**LOC103650330, Beta-glucosidase 17 in Zea mays [A0A1D6MUQ1]**

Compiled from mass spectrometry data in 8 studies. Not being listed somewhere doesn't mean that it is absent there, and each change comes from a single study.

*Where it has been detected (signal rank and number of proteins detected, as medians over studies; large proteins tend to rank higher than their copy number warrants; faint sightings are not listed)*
  root (Zea mays with Herbaspirillum seropedicae); #180 of 1000 (1 study)
  root; #250 of 1000 (4 studies, 180 to 510)

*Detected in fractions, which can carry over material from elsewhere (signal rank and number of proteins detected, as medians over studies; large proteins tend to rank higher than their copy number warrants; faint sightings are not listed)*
  root apoplast, apoplastic fluid; #53 of 1200 (1 study)
  root, soluble fraction; #310 of 1100 (1 study)

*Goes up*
  callus induced from immature embryo (one month) vs immature embryo — callus induced in culture from immature zygotic embryos of maize Tuxpeño VS-535 vs immature zygotic embryos of maize Tuxpeño VS-535 — quantified only in Callus from immature (n=3)